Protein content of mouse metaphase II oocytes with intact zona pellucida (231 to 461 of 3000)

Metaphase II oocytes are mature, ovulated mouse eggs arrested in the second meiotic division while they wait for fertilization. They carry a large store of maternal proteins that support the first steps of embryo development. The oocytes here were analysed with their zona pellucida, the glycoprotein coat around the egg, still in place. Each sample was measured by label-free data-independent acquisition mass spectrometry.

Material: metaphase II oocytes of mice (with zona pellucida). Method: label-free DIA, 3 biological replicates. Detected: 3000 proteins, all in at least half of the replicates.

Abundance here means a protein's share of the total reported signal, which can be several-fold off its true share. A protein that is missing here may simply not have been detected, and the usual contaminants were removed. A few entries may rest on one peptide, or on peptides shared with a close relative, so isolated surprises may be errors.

rank,gene,share (%)
231,Hadhb,0.059
232,Daglb,0.059
233,Trim32,0.059
234,Rpl29,0.058
235,Ube2k,0.058
236,Cct5,0.058
237,Pcbp1,0.058
238,Psmf1,0.058
239,Psma1,0.058
240,Elmod2,0.058
241,Ndufb11,0.057
242,Impdh2,0.057
243,Crym,0.057
244,Aldh4a1,0.057
245,Dlat,0.057
246,Uqcrc1,0.057
247,Igf2bp3,0.057
248,Dcakd,0.056
249,Zar1,0.056
250,Tomm34,0.056
251,Galm,0.056
252,Fbxw16,0.056
253,Ywhae,0.056
254,Flnb,0.056
255,Ppp2r1a,0.055
256,Canx,0.055
257,Arl8b,0.055
258,Fkbp1a,0.054
259,Rpl6,0.054
260,Pdxp,0.054
261,Atp5po,0.054
262,Rhpn2,0.053
263,Rpsa,0.053
264,Copb2,0.053
265,Nap1l4,0.053
266,Rpn1,0.052
267,Marchf5,0.052
268,Vma12,0.052
269,Rpl31,0.052
270,Kbtbd8,0.052
271,Myl6,0.052
272,Pfdn2,0.051
273,Psmb6,0.05
274,Btf3l4,0.05
275,Dppa3,0.05
276,Phb2,0.05
277,Ganab,0.05
278,Pgs1,0.05
279,Cct3,0.05
280,Rps14,0.049
281,Ddx3x,0.049
282,Cox6c,0.049
283,Slc3a2,0.049
284,Bub1b,0.048
285,Pgls,0.048
286,Vamp7,0.048
287,Pum3,0.048
288,Glrx,0.048
289,Eif4enif1,0.047
290,Rgn,0.047
291,Rhot1,0.047
292,Rpl7,0.047
293,Rps8,0.047
294,Fahd2a,0.047
295,Fbxw13,0.047
296,Pgk1,0.047
297,Fbxw20,0.047
298,Acox3,0.047
299,Eprs1,0.046
300,Snx12,0.046
301,Ahsa1,0.046
302,Mdh1,0.046
303,Rps11,0.045
304,Sh3bgrl3,0.045
305,Uqcrfs1,0.045
306,Cul4b,0.045
307,Rps3,0.044
308,Ada,0.044
309,Prdx3,0.044
310,Rps23,0.044
311,Acp1,0.044
312,Rpl3,0.044
313,Capza1,0.044
314,Gemin5,0.044
315,Vdac2,0.043
316,Gbe1,0.043
317,Tmed10,0.043
318,Tacc3,0.043
319,Tmed9,0.043
320,Rps2,0.043
321,Ybx3,0.043
322,Ppa1,0.043
323,Tfam,0.043
324,Ndufa4,0.042
325,Rps7,0.042
326,Anxa6,0.042
327,Mphosph6,0.042
328,Hpdl,0.042
329,Dync1h1,0.042
330,Dnajc7,0.042
331,Usp15,0.042
332,Dnm2,0.042
333,Park7,0.042
334,Rac1,0.041
335,Fam151a,0.041
336,Myo1b,0.041
337,Eea1,0.041
338,Adck1,0.041
339,Txndc5,0.041
340,Eif4a3,0.041
341,Rpl7a,0.041
342,Srm,0.041
343,Asf1a/Asf1b,0.041
344,Myl12b,0.041
345,Slbp,0.041
346,Ldhc,0.041
347,Lrpap1,0.041
348,Usp9x,0.041
349,Gnl1,0.041
350,Ccdc110,0.04
351,Pafah1b1,0.04
352,Atp6v1a,0.04
353,Lsm3,0.04
354,Edc4,0.04
355,Mfge8,0.04
356,Cdo1,0.039
357,Nipsnap2,0.039
358,Cct6a,0.039
359,Cpt2,0.039
360,Bsg,0.039
361,Tuba3a,0.039
362,Cops4,0.039
363,Psma5,0.039
364,Ranbp1,0.039
365,Pc,0.039
366,Fh,0.039
367,Grhpr,0.039
368,Mat2b,0.039
369,Txnrd1,0.038
370,Rpl23a,0.038
371,Hps6,0.038
372,Qars1,0.038
373,Ybx1,0.038
374,Aifm1,0.038
375,Atp5me,0.038
376,Atp6v1e1,0.038
377,Cycs,0.037
378,Rps13,0.037
379,Rpl35a,0.037
380,Pof1b,0.037
381,Mecr,0.037
382,Atp5mf,0.037
383,Rps6,0.037
384,Tpt1,0.037
385,Dnaja2,0.037
386,Dcaf8,0.037
387,Wdr82,0.037
388,Pcna,0.037
389,Rack1,0.037
390,Abhd12,0.037
391,Hint1,0.037
392,Pdcd2l,0.036
393,Cse1l,0.036
394,H1.8,0.036
395,Atp5f1c,0.036
396,Vac14,0.036
397,Tpmt,0.036
398,Rpl30,0.036
399,Pls1,0.036
400,Rab3gap2,0.036
401,Rpl18,0.036
402,Vma22,0.036
403,Atp2a2,0.036
404,Rab21,0.036
405,Rtcb,0.036
406,Cyb5r3,0.036
407,Rpl28,0.036
408,Fkbp2,0.035
409,Pfdn1,0.035
410,Cdv3,0.035
411,Ap2a1,0.035
412,Fbxw15,0.035
413,Lrrc47,0.035
414,Ube2g1,0.035
415,Cbr1,0.035
416,Fkbp4,0.035
417,Rab3gap1,0.035
418,Ddx4,0.035
419,Lamtor4,0.035
420,Nlrp4e,0.034
421,Ube2m,0.034
422,Pabpc4,0.034
423,Rps4x,0.034
424,Cox4i1,0.034
425,Ppib,0.034
426,Anp32b,0.034
427,Cops7a,0.034
428,Rab8a,0.033
429,Nexn,0.033
430,Pabpc1,0.033
431,Rps5,0.033
432,Parl,0.033
433,Mthfd1,0.033
434,Cox5a,0.033
435,Prune2,0.033
436,Tbc1d15,0.033
437,Rhot2,0.033
438,Rpl27a,0.033
439,Rpl26,0.033
440,Hnrnpa2b1,0.033
441,Akap12,0.033
442,Eif2s3x,0.033
443,Elob,0.033
444,Rab14,0.033
445,Ddt,0.033
446,Get3,0.032
447,Me2,0.032
448,Gstt2,0.032
449,Actn4,0.032
450,Eif4e1b,0.032
451,Tufm,0.032
452,Huwe1,0.032
453,Pdzk1,0.032
454,Uso1,0.032
455,Lman1,0.032
456,Cpa1,0.032
457,Mcm7,0.032
458,Tuba4a,0.032
459,Nutf2,0.032
460,Ube2v2,0.032
461,Chchd3,0.032